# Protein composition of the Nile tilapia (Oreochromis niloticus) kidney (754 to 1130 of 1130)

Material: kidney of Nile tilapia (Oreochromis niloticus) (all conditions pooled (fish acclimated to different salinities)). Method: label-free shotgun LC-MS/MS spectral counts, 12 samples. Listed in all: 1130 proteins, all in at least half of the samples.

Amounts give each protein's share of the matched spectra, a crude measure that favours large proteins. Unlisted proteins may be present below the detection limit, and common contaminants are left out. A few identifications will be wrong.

Gene,Protein,Share (ppm),Detected in
sccpdh,Saccharopine dehydrogenase-like oxidoreductase,170,12/12
UQCRFS1,"Cytochrome b-c1 complex subunit Rieske, mitochondrial",170,12/12
LOC100702207,RAP1 GTPase activating protein 2b,170,9/12
naca,Nascent polypeptide-associated complex subunit alpha,170,12/12
I3IVZ1,Ribosomal protein L22,170,12/12
LOC100709320,LIM zinc-binding domain-containing protein,170,12/12
L32,60S ribosomal protein L32,170,11/12
LOC100697033,Methyltranfer_dom domain-containing protein,170,11/12
STIP1,Stress-induced phosphoprotein 1,170,11/12
LOC100700357,Peptidase A1 domain-containing protein,170,10/12
ndufa5,Uncharacterized protein,170,9/12
I3JQV6,Peptidylprolyl isomerase,170,11/12
arcn1,Coatomer subunit delta,160,8/12
sumo2,Small ubiquitin-related modifier,160,11/12
cst3,Cystatin domain-containing protein,160,10/12
PURB,Purine rich element binding protein B,160,12/12
LOC100703194,Thioredoxin domain-containing protein,160,12/12
LOC100712571,Fetuin B,160,12/12
I3J0B8,EH-domain containing 4,160,12/12
APOOL,MICOS complex subunit,160,10/12
LOC100695013,Guanine nucleotide-binding protein G(i) subunit alpha-2,160,11/12
LOC100702055,Septin-type G domain-containing protein,160,10/12
LOC100692376,Ras-related protein Rap-1b,160,9/12
rpl28,Ribosomal_L28e domain-containing protein,160,12/12
rpl17,Uncharacterized protein,160,10/12
LOC100707666,Ras-related protein Rab-1A,150,10/12
uchl3,Ubiquitin carboxyl-terminal hydrolase,150,11/12
LOC100699086,Alpha-2-macroglobulin,150,12/12
gnpat2,Dihydroxyacetone phosphate acyltransferase,150,9/12
LOC100704961,Uncharacterized protein,150,12/12
aass,"Alpha-aminoadipic semialdehyde synthase, mitochondrial",150,9/12
LOC100706415,IF rod domain-containing protein,150,6/12
psme2,Proteasome activator complex subunit 2,150,12/12
haao,"3-hydroxyanthranilate 3,4-dioxygenase",150,11/12
I3J395,"Cytochrome P450, family 2, subfamily N, polypeptide 13",150,10/12
LOC100703946,Glucose-6-phosphate 1-dehydrogenase,150,9/12
tcp1,Uncharacterized protein,150,10/12
MACROH2A1,"H2A histone family, member Y",150,12/12
CSAD,Cysteine sulfinic acid decarboxylase,150,9/12
TPM1,Tropomyosin 1,150,10/12
LOC100710741,Carboxylic ester hydrolase,150,10/12
ybx1,CSD_1 domain-containing protein,150,10/12
XPNPEP2,"X-prolyl aminopeptidase (aminopeptidase P) 2, membrane-bound",150,10/12
I3KVB9,Angiotensin-converting enzyme,150,8/12
rpl18a,60S ribosomal protein L18a,150,9/12
LOC100691379,"Complement component c3a, duplicate 5",150,9/12
PPP1CC,Serine/threonine-protein phosphatase,150,9/12
LOC100694679,LIM domain containing preferred translocation partner in lipoma,140,9/12
LOC100707594,"Cytochrome b-c1 complex subunit Rieske, mitochondrial",140,12/12
LOC100711688,aromatase,140,9/12
LOC100692674,Cytochrome c oxidase subunit,140,12/12
LOC100534455,glutathione transferase,140,8/12
I3JBA9,"Dynein, cytoplasmic 1, heavy chain 1",140,11/12
NAAA,N-acylethanolamine acid amidase,140,6/12
ALDH1A2,"Aldehyde dehydrogenase 1 family, member A2",140,10/12
LOC100707016,ENTH domain-containing protein,140,8/12
ACTA1,"Actin alpha 1, skeletal muscle",140,10/12
LOC100702337,Glycine cleavage system H protein,140,12/12
LOC106097915,Serotransferrin,140,9/12
scpep1,Carboxypeptidase,140,11/12
sars,AA_TRNA_LIGASE_II domain-containing protein,140,10/12
LOC100697553,small monomeric GTPase,130,11/12
LOC100710339,Solute carrier family 25 member 1,130,12/12
psmc6,AAA domain-containing protein,130,12/12
I3IV30,MG4 domain-containing protein,130,12/12
psmd1,26S proteasome non-ATPase regulatory subunit 1,130,10/12
cnp,Uncharacterized protein,130,9/12
psmc1,AAA domain-containing protein,130,10/12
LOC100712348,UBIQUITIN_CONJUGAT_2 domain-containing protein,130,12/12
LOC100698670,Aldehyde dehydrogenase,130,10/12
OGN,"Osteoglycin, paralog a",130,7/12
I3KMX3,NADH dehydrogenase [ubiquinone] 1 alpha subcomplex subunit 2,130,12/12
LOC100699707,Metalloendopeptidase,130,9/12
LOC109194248,Glutathione S-transferase rho,130,10/12
LOC100703170,Acyl-coenzyme A thioesterase 1,120,11/12
ATP6V1B2,Vacuolar proton pump subunit B,120,11/12
LOC100709019,ATP synthase subunit,120,11/12
LOC100707274,Uncharacterized protein,120,11/12
taf15,"TAF15 RNA polymerase II, TATA box binding protein (TBP)-associated factor",120,11/12
LOC100692968,UBIQUITIN_CONJUGAT_2 domain-containing protein,120,9/12
psap,Prosaposin,120,8/12
gstt2,Glutathione S-transferase theta 2,120,12/12
rad23a,UV excision repair protein RAD23,120,10/12
NSFL1C,NSFL1 cofactor p47,120,9/12
CRK,V-crk avian sarcoma virus CT10 oncogene homolog,120,10/12
khdrbs1a,"KH domain containing, RNA binding, signal transduction associated 1a",120,9/12
ugp2,UTP--glucose-1-phosphate uridylyltransferase,120,11/12
slc12a1,Solute carrier family 12 member 1,120,9/12
mat2a,S-adenosylmethionine synthase,120,12/12
rpl13,60S ribosomal protein L13,120,11/12
rpl5,Ribosomal_L18_c domain-containing protein,120,11/12
CPNE3,Copine III,120,10/12
erp44,Thioredoxin domain-containing protein,120,10/12
cct7,T-complex protein 1 subunit eta,120,12/12
PTGR2,Prostaglandin reductase 2,120,12/12
HNRNPR,Heterogeneous nuclear ribonucleoprotein R,120,9/12
LOC100702086,C1q domain-containing protein,110,11/12
ganab,Gal_mutarotas_2 domain-containing protein,110,12/12
GCDH,Uncharacterized protein,110,9/12
AGRN,Agrin,110,11/12
I3KIA6,"Phosphatidylinositol-5-phosphate 4-kinase, type II, gamma a",110,9/12
HP1BP3,"Heterochromatin protein 1, binding protein 3",110,11/12
hao1,Hydroxyacid oxidase (glycolate oxidase) 1,110,10/12
RPS25,Ribosomal protein S25,110,8/12
LOC100698256,Tubulin beta chain,110,11/12
ctsa,Carboxypeptidase,110,8/12
LOC100692805,Thioredoxin,110,10/12
cct6a,"Chaperonin containing TCP1, subunit 6A (zeta 1)",110,12/12
pudp,Pseudouridine-5'-phosphatase,110,9/12
LOC100710207,Glycine--tRNA ligase,110,8/12
col12a1a,"Collagen, type XII, alpha 1a",110,8/12
vapb,MSP domain-containing protein,110,6/12
RRAS2,RAS related 2,110,10/12
psma3,Proteasome subunit alpha type,110,11/12
LOC100696673,Aminopeptidase,110,10/12
CAPNS1,"Calpain, small subunit 1 b",110,11/12
HEXA,Beta-hexosaminidase,110,10/12
fkbp1aa,Peptidylprolyl isomerase,110,11/12
fkbp3,Peptidylprolyl isomerase,110,9/12
vps29,Vacuolar protein sorting-associated protein 29,110,12/12
serping1,"Serpin peptidase inhibitor, clade G (C1 inhibitor), member 1",110,9/12
eif3g,Eukaryotic translation initiation factor 3 subunit G,110,11/12
I3KXN4,Tubulin_C domain-containing protein,110,12/12
LOC100699971,Pribosyltran_N domain-containing protein,110,9/12
ndufs8,"NADH dehydrogenase [ubiquinone] iron-sulfur protein 8, mitochondrial",110,10/12
psmb1,Proteasome subunit beta,110,8/12
U2AF2,U2 snRNP auxiliary factor large subunit,110,9/12
I3KML7,Splicing factor proline/glutamine-rich,110,9/12
cpvl,Uncharacterized protein,110,9/12
LOC100703912,Carn_acyltransf domain-containing protein,100,10/12
ctsc,Pept_C1 domain-containing protein,100,9/12
I3J0Z3,Uncharacterized protein,100,8/12
psmc5,AAA domain-containing protein,100,9/12
LOC100695760,Cytochrome c oxidase subunit,100,8/12
cct5,Uncharacterized protein,100,11/12
ptges3a,Prostaglandin E synthase 3a (cytosolic),100,12/12
I3J2S5,Septin 6,100,10/12
LOC100690942,Uncharacterized protein,100,8/12
ctsh,Pro-cathepsin H,100,12/12
A3F5U9,Alpha actin,100,11/12
LOC100707144,Profilin,100,11/12
ACOX3,Acyl-coenzyme A oxidase,100,9/12
hdlbp,Vigilin,99,8/12
C1orf50,Chromosome 1 open reading frame 50,99,7/12
LOC100702318,Galectin,99,7/12
LOC100707253,Uncharacterized protein,98,8/12
psmb7,Proteasome subunit beta,98,7/12
rtn3,Reticulon,98,11/12
ubxn1,UBX domain protein 1,98,8/12
cct4,T-complex protein 1 subunit delta,97,10/12
LRPPRC,Leucine rich pentatricopeptide repeat containing,95,11/12
SNU13,Ribonucloprotein,95,11/12
LOC100703776,6PF2K domain-containing protein,95,10/12
ISYNA1,Inos-1-P_synth domain-containing protein,94,6/12
rps9,S4 RNA-binding domain-containing protein,94,11/12
LOC100705023,Uncharacterized protein,94,9/12
LOC100701982,HATPase_c domain-containing protein,94,9/12
eloc,Skp1_POZ domain-containing protein,94,10/12
kpnb1,Importin N-terminal domain-containing protein,94,9/12
LOC100710257,PHB domain-containing protein,94,8/12
LOC100698013,C1q domain-containing protein,94,8/12
LOC100692070,Uncharacterized protein,94,10/12
SPP120,Seminal plasma glycoprotein 120,93,6/12
I3KLL6,GTPase activating protein (SH3 domain) binding protein 2,93,10/12
khk,PfkB domain-containing protein,92,9/12
LOC100710463,"Myosin, light chain 9a, regulatory",92,12/12
psma6,Proteasome subunit alpha type,92,12/12
txnl1,Thioredoxin-like 1,92,11/12
copa,Coatomer subunit alpha,92,8/12
COL6A2,Collagen alpha-2(VI) chain,91,7/12
STOML2,Stomatin (EPB72)-like 2,91,9/12
FARSB,Phenylalanyl-tRNA synthetase subunit beta,91,11/12
psmc4,AAA domain-containing protein,91,10/12
AK1,Adenylate kinase isoenzyme 1,91,10/12
HNRNPM,Heterogeneous nuclear ribonucleoprotein M,91,9/12
apex1,DNA-(apurinic or apyrimidinic site) lyase,90,8/12
LOC100709730,Galectin,87,12/12
PRDX4,Peroxiredoxin 4,87,12/12
I3IZQ5,Actin-related protein 2/3 complex subunit 5,86,11/12
LOC100693325,carnitine O-palmitoyltransferase,86,10/12
EEF1B2,Eukaryotic translation elongation factor 1 beta 2,86,12/12
DNAJA2,DnaJ heat shock protein family (Hsp40) member A2a,85,8/12
rab10,Uncharacterized protein,85,11/12
alyref,RRM domain-containing protein,85,8/12
LOC100698967,Glycerol-3-phosphate dehydrogenase,85,11/12
LOC100692979,LIM domain-containing protein,85,11/12
agps,Alkylglycerone-phosphate synthase,84,11/12
cpox,Uncharacterized protein,84,11/12
hacl1,Uncharacterized protein,84,10/12
LOC100710425,Uncharacterized protein,84,10/12
clic1,Chloride intracellular channel protein,84,9/12
LOC100710285,VWFA domain-containing protein,84,11/12
srsf5,Uncharacterized protein,84,9/12
etf1,eRF1_1 domain-containing protein,84,9/12
dbnl,Drebrin-like b,83,8/12
SEPTIN9,Septin 9a,83,10/12
ubqln4,Ubiquilin-4,83,6/12
ndufs4,Uncharacterized protein,83,7/12
I3J161,S_100 domain-containing protein,82,9/12
ISOC2,Isochorismatase domain containing 2,82,7/12
LOC100692640,Parvalbumin,80,6/12
I3JK33,Plectin b,80,7/12
LOC100703595,Uncharacterized protein,79,8/12
LOC100693123,Uncharacterized protein,78,11/12
PTBP1,Polypyrimidine tract binding protein 1a,78,10/12
amacr,Alpha-methylacyl-CoA racemase,77,8/12
LOC100700668,14_3_3 domain-containing protein,77,10/12
AK2,Adenylate kinase 2,77,10/12
glo1,Lactoylglutathione lyase,77,7/12
PSMB4,Proteasome subunit beta,77,6/12
LOC100696557,Uncharacterized protein,77,8/12
A0A088PYZ7,Gamma-interferon-inducible lysosomal thiol reductase,76,7/12
LOC100707314,Heterogeneous nuclear ribonucleoprotein A/B,76,10/12
LOC100700630,Coronin,76,9/12
serpind1,SERPIN domain-containing protein,76,7/12
rmdn1,Regulator of microtubule dynamics protein 1,76,6/12
ube2v2,UBIQUITIN_CONJUGAT_2 domain-containing protein,76,8/12
LOC100700755,Septin-type G domain-containing protein,76,8/12
I3K6S2,EWS RNA-binding protein 1b,76,9/12
qsox1,Sulfhydryl oxidase,75,9/12
LOC100699462,Mitochondrial pyruvate carrier,75,9/12
naxe,NAD(P)H-hydrate epimerase,75,9/12
SRSF3,Serine and arginine rich splicing factor 3,75,8/12
LOC100707085,Acyl-CoA thioesterase 21,74,8/12
me3,Malic enzyme,72,8/12
PSMD2,26S proteasome non-ATPase regulatory subunit 2,72,8/12
kir7.2,Inward rectifier potassium channel 7.2,71,7/12
COMTD1,Uncharacterized protein,71,12/12
NID2,Nidogen 2a (osteonidogen),71,8/12
FTH1,Ferritin,70,9/12
eif3i,Eukaryotic translation initiation factor 3 subunit I,70,10/12
acss3,"Acyl-CoA synthetase short-chain family member 3, mitochondrial",70,9/12
LOC100708478,Tropomyosin 3,70,11/12
LOC100704606,Uncharacterized protein,70,11/12
TGM2,Transglutaminase 2b,70,8/12
LOC100704294,WD_REPEATS_REGION domain-containing protein,69,8/12
psmb3,Proteasome subunit beta,69,8/12
hnrnpk,Heterogeneous nuclear ribonucleoprotein K,69,6/12
PYGL,"Alpha-1,4 glucan phosphorylase",69,6/12
hsd17b14,Hydroxysteroid (17-beta) dehydrogenase 14,69,8/12
myo1b,Unconventional myosin-Ib,69,9/12
ogal,O-GlcNAcase like,69,10/12
ptges2,Uncharacterized protein,68,9/12
aimp2,Aminoacyl tRNA synthetase complex interacting multifunctional protein 2,68,8/12
CYB5R2,NADH-cytochrome b5 reductase,68,9/12
DERA,Deoxyribose-phosphate aldolase (putative),68,9/12
atp5f1e,Uncharacterized protein,68,9/12
COX5B,"Cytochrome c oxidase subunit 5B, mitochondrial",68,8/12
pa2g4,Peptidase_M24 domain-containing protein,67,9/12
GGH,Folate gamma-glutamyl hydrolase,63,8/12
hnrnpa3,Heterogeneous nuclear ribonucleoprotein A3,63,10/12
LACTB2,Lactamase_B domain-containing protein,63,6/12
emilin1a,Elastin microfibril interfacer 1a,63,11/12
psmd6,PCI domain-containing protein,63,8/12
nap1l4a,Nucleosome assembly protein 1-like 4a,63,11/12
SRSF1,Serine and arginine rich splicing factor 1a,63,11/12
LOC109196858,Uncharacterized protein,63,7/12
LTA4H,Leukotriene A4 hydrolase,63,7/12
fam136a,Uncharacterized protein,62,8/12
fermt2,PH domain-containing protein,62,9/12
rtcb,tRNA-splicing ligase RtcB homolog,62,7/12
ilvbl,Uncharacterized protein,62,10/12
I3JBS8,Uncharacterized protein,61,9/12
mthfd1,"C-1-tetrahydrofolate synthase, cytoplasmic",61,7/12
LOC100691748,IF rod domain-containing protein,61,8/12
pdia6,Protein disulfide-isomerase A6,61,9/12
ADD1,Adducin 1 (alpha),61,7/12
LOC100700973,AU RNA binding protein/enoyl-CoA hydratase,61,8/12
RPL19,Ribosomal protein L19,61,8/12
rps16,Uncharacterized protein,61,7/12
serbp1b,SERPINE1 mRNA binding protein 1b,60,8/12
LOC100712443,Amidase domain-containing protein,60,9/12
acadsb,Uncharacterized protein,60,7/12
I3KYZ9,Uncharacterized protein,60,6/12
SLC25A11,Solute carrier family 25 (mitochondrial carrier,60,8/12
LOC100702590,Cadherin domain-containing protein,59,9/12
CBR1,Carbonyl reductase 1,59,6/12
I3J4H8,Haptoglobin,57,6/12
LOC100696953,Aldo_ket_red domain-containing protein,56,8/12
I3KKR2,"Solute carrier family 22 (organic cation transporter), member 21",55,7/12
LOC100691670,Actin related protein 1B,55,9/12
cct2,T-complex protein 1 subunit beta,55,9/12
FBLN1,Fibulin-1,54,6/12
dhdh.2,GFO_IDH_MocA domain-containing protein,54,6/12
eif2s1,S1 motif domain-containing protein,54,9/12
eif5,W2 domain-containing protein,54,8/12
VPS35,Vacuolar protein sorting-associated protein 35,54,7/12
I3KC69,Tpd52 like 2b,54,7/12
SDHB,"Succinate dehydrogenase [ubiquinone] iron-sulfur subunit, mitochondrial",54,8/12
LOC100696106,AFP-like domain-containing protein,53,7/12
txndc12,Thioredoxin domain-containing protein,53,9/12
NAMPT,Nicotinamide phosphoribosyltransferase,53,9/12
akr1a1,Aldo_ket_red domain-containing protein,53,6/12
PDHX,Dihydrolipoamide acetyltransferase component of pyruvate dehydrogenase complex,53,8/12
LOC100698873,Dynein light chain,53,9/12
PRKAR1A,"Protein kinase, cAMP-dependent, regulatory, type I, alpha (tissue specific extinguisher 1) b",53,8/12
timm13,zf-Tim10_DDP domain-containing protein,53,8/12
nhlrc3,NHL repeat-containing protein 3,53,8/12
LOC100696859,"UDP-N-acetylglucosamine pyrophosphorylase 1, like 1",53,8/12
rps24,40S ribosomal protein S24,53,6/12
DNM2,Dynamin-2,53,6/12
SPTBN1,Spectrin beta chain,52,8/12
Q3ZLE5,Copper chaperone,52,9/12
srsf9,Serine/arginine-rich splicing factor 9,52,6/12
gsr,Glutathione reductase,51,8/12
I3JB72,RRM domain-containing protein,51,7/12
MME,Uncharacterized protein,51,7/12
VARS1,Valyl-tRNA synthetase,51,6/12
psmd3,PCI domain-containing protein,51,6/12
cast,Calpastatin,48,6/12
PSMD11,PCI domain-containing protein,47,6/12
PDIA5,"Protein disulfide isomerase family A, member 5",47,7/12
LOC100696601,IF rod domain-containing protein,47,7/12
MARCKS,Uncharacterized protein,47,6/12
LOC100702363,"Acyl-coenzyme A thioesterase 2, mitochondrial",47,7/12
rpl24,TRASH domain-containing protein,47,6/12
LOC100711919,MSP domain-containing protein,47,8/12
ATP5PD,"ATP synthase subunit d, mitochondrial",47,7/12
LOC100701961,Tr-type G domain-containing protein,46,8/12
mspc1,Male specific protein c1,46,7/12
CLTA,Clathrin light chain,46,8/12
I3JYC3,A2M_N_2 domain-containing protein,46,8/12
I3K395,Sodium/potassium-transporting ATPase subunit alpha,46,7/12
CAVIN2,Caveolae associated protein 2b,46,8/12
HNRNPUL1,Uncharacterized protein,46,6/12
LOC100693577,Acyl-CoA thioesterase 15,46,6/12
ehd2,EH domain containing 2,46,7/12
LOC100691498,Coatomer subunit beta',46,7/12
LOC100707177,IF rod domain-containing protein,45,8/12
LOC100710506,LIM and SH3 domain protein 1,44,6/12
col12a1b,"Collagen, type XII, alpha 1b",40,6/12
LOC100702704,GLOBIN domain-containing protein,40,6/12
pgm3,Phosphoacetylglucosamine mutase,39,7/12
LOC102082739,Ig-like domain-containing protein,39,7/12
Q5GAW2,Histone H3,39,7/12
SYNCRIP,"Synaptotagmin binding, cytoplasmic RNA interacting protein, like",39,7/12
wbp4,WW domain binding protein 4,38,7/12
ARL6IP5,PRA1 family protein,38,7/12
prss59,"Serine protease 59, putative",38,6/12
A0A1D8V6Y7,Complement C3,38,7/12
LOC100701980,Calreticulin,38,7/12
I3KJ24,Caldesmon 1b,38,7/12
CBX3,"Chromobox homolog 3a (HP1 gamma homolog, Drosophila)",38,7/12
dsp,Desmoplakin a,38,6/12
LOC100691387,Clathrin heavy chain,38,6/12
tollip,CUE domain-containing protein,37,7/12
asna1,ATPase asna1,37,6/12
A3F5U6,Alpha actin,37,7/12
LOC100710142,Protein NDRG2,37,7/12
NAXD,ATP-dependent (S)-NAD(P)H-hydrate dehydratase,37,6/12
DHRS11,Dehydrogenase/reductase (SDR family) member 11a,37,6/12
YBX2,CSD_1 domain-containing protein,37,6/12
eif3d,Eukaryotic translation initiation factor 3 subunit D,37,7/12
h6pd,Hexose-6-phosphate dehydrogenase/glucose 1-dehydrogenase,36,6/12
EIF3S5,Eukaryotic translation initiation factor 3 subunit F,32,6/12
MECR,Mitochondrial trans-2-enoyl-CoA reductase,32,6/12
eif2s3,Tr-type G domain-containing protein,32,6/12
ppa2,Uncharacterized protein,31,6/12
NP_001266519.1,brain aromatase,31,6/12
PLS3,Plastin 3 (T isoform),31,6/12
LOC100700109,Glutathione S-transferase rho,31,6/12
I3KHT2,Serine protease 1,31,6/12
GPD2,"Glycerol-3-phosphate dehydrogenase, mitochondrial",31,6/12
LOC102080582,VWFA domain-containing protein,31,6/12
LOC100697594,long-chain-fatty-acid--CoA ligase,31,6/12
eif2s2,eIF2B_5 domain-containing protein,31,6/12
iars2,"Isoleucine--tRNA ligase, mitochondrial",30,6/12
GLA,Alpha-galactosidase,30,6/12
ATAD3A,ATPase family AAA domain containing 3A,30,6/12
aspdh,Uncharacterized protein,30,6/12
c5,Complement component 5,30,6/12
atp2a2b,Calcium-transporting ATPase,30,6/12
mapk1,Mitogen-activated protein kinase,30,6/12
HNRNPU,Heterogeneous nuclear ribonucleoprotein Ub,30,6/12
LOC100692598,Retinol dehydrogenase 7,30,6/12
LOC102079839,Inter-alpha-trypsin inhibitor heavy chain 3,30,6/12
I3JQN4,C-type lectin domain-containing protein,30,6/12